## Saccharomyces cerevisiae GLY1 – Low specificity L-threonine aldolase

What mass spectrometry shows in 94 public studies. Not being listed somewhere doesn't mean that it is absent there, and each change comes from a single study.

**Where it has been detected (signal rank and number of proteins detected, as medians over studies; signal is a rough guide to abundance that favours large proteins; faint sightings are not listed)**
  cultured cells: rank 360 of 3000 (82 studies, middle half 230 to 620)

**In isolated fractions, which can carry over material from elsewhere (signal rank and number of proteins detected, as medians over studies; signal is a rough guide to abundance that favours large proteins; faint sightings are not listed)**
  cultured cells, soluble fraction: rank 210 of 2200 (4 studies, 140 to 240)
  cultured cells, cytosol: rank 230 of 2600 (1 study)
  cultured cells, insoluble fraction: rank 350 of 3000 (2 studies, 340 to 360)
  cultured cells, chromatin: rank 590 of 4300 (2 studies, 510 to 670)
  cultured cells, 24,000 g pellet: rank 650 of 3400 (1 study)
  cultured cells, 12,000 g pellet: rank 670 of 3600 (1 study)
  cultured cells, ribosomes: rank 520 of 1900 (1 study)
  cultured cells, nucleus: rank 720 of 3400 (2 studies, 660 to 790)
  cultured cells, 1,000 g pellet: rank 820 of 3900 (1 study)
  cultured cells, 3,000 g pellet: rank 840 of 3900 (1 study)
  cultured cells, 6,000 g pellet: rank 880 of 4000 (1 study)

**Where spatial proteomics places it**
  cytosol: yeast cells

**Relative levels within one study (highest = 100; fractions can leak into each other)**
  fractions of cultured cells: whole 100, crude membranes 15, carbonate-washed membranes 15, ER membranes, Rtn1 immunoisolation 12
  fractions of cultured cells: cytosol 100, 3,000 g pellet 25, 1,000 g pellet 23, 12,000 g pellet 21, down to 78,000 g pellet 6

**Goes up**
  46 °C for 30 min vs 25 °C, in soluble fraction of Saccharomyces cerevisiae cultures: 2.1× (n=3)
  42 °C for 60 min vs 25 °C, Hsf1-depleted Msn2/4-deleted cells, in Saccharomyces cerevisiae cells: 2.1× (n=3)
  37 °C for 60 min vs 25 °C, Hsf1-depleted Msn2/4-deleted cells, in Saccharomyces cerevisiae cells: 1.5× (n=3)
  Hsf1 depletion with Msn2/Msn4 deletion vs wild type, at 37 °C for 60 min, in Saccharomyces cerevisiae cells: 2.6× (n=3)
  30 min recovery vs YPE growth, wild type, in Saccharomyces cerevisiae cells: 3× (n=3)
  2 h recovery vs YPE growth, wild type, in Saccharomyces cerevisiae cells: 6.1× (n=3)
  spe1 deletion vs wild type, both under 6 h nitrogen starvation, in Saccharomyces cerevisiae BY4741 yeast cells: 2× (n=4)
  pho81 deletion vs wild type, both under phosphate starvation, in Saccharomyces cerevisiae W303-derived yeast cells: 2.3× (n=3)
  atg13 pho81 double deletion vs wild type, both under phosphate starvation, in Saccharomyces cerevisiae W303-derived yeast cells: 2.5× (n=3)
  desiccated and rehydrated soluble fraction vs total lysate, in clarified lysate of Saccharomyces cerevisiae BY4742 cells from log-phase culture: 1.5× (n=3)
  gid9 deletion vs wild type, both on ethanol, in Saccharomyces cerevisiae cells: 6.8× (n=4)

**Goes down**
  tunicamycin (4 h) vs untreated, in wild-type Saccharomyces cerevisiae cells grown in SCD medium: 2.6× (n=4)
  tunicamycin (4 h) vs untreated, in rpn4 deletion cells, in wild-type Saccharomyces cerevisiae cells grown in SCD medium: 1.7× (n=4)
  nitrogen limitation (C/N 30) vs carbon limitation, in Saccharomyces cerevisiae chemostat cultures at dilution rate 0.2 per hour: 1.5× (n=2)
  nitrogen limitation (C/N 50) vs carbon limitation, in Saccharomyces cerevisiae chemostat cultures at dilution rate 0.2 per hour: 1.6× (n=2)
  ups1Δ vs wild type, in Saccharomyces cerevisiae cells grown in synthetic complete glucose medium: 1.7× (n=4)
  37 °C for 60 min vs 25 °C, wild type, in Saccharomyces cerevisiae cells: 1.9× (n=3)
  10 mM 3-AT (15 min) vs untreated, monosome fraction, in sucrose gradient fractions of formaldehyde-crosslinked cytoplasmic extracts from Saccharomyces cerevisiae BY4741 cells: 2.3× (n=4)
  5 h vs 0 h in sporulation medium, in diploid SK1 budding yeast cells: 2.3× (n=3)
  41°C for 4 h vs 25°C, in wild-type, in Saccharomyces cerevisiae BY4741 cells grown in YPD: 2.1× (n=3)
  2 h glycerol at 37°C vs glucose, wild type, in Saccharomyces cerevisiae BY4741 cells: 2× (n=4)
  2 ug/ml tunicamycin (3 h) vs untreated, in whole-cell homogenate of Saccharomyces cerevisiae (strain SSY122) cells grown in SCD medium: 1.6× (n=3)
  ethanol vs glucose as carbon source, wild type, in Saccharomyces cerevisiae cells: 7× (n=4)
  oleate vs glucose as carbon source, in whole cells of Saccharomyces cerevisiae strain BY4741: 28× (n=4)
  prior heat shock vs no heat shock, 20 h glucose starvation, in haploid Saccharomyces cerevisiae cells grown in SCD medium: 3× (n=4)

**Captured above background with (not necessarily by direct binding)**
  Phb2-FLAG pull-down vs untagged wild-type control, LDS elution, in anti-FLAG pull-downs from lysed mitochondria of Saccharomyces cerevisiae: 5.6× (n=3)

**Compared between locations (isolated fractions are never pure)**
  pellet vs supernatant fraction, unstressed, in high-speed sedimentation fractions of cross-linked lysate of Saccharomyces cerevisiae cells expressing Myc-tagged Tpk3: 35× lower (n=3)
  Elo3-isolated ER membranes vs whole cell lysate, in Saccharomyces cerevisiae cells expressing Elo3 bait grown in SCD complete medium: 4.4× lower (n=3)
  Rtn1-isolated ER membranes vs whole cell lysate, in Saccharomyces cerevisiae cells expressing Rtn1 bait grown in SCD complete medium: 3.3× lower (n=3)

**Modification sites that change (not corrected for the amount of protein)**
  S369 phosphorylation (P37303): 8 days of starvation vs exponential growth, both untreated, in Saccharomyces cerevisiae cells grown in SD medium: 28× lower (n=3)
  S369 phosphorylation (P37303): starvation vs exponential growth, in Saccharomyces cerevisiae BY4741 cells: 24× lower (n=2)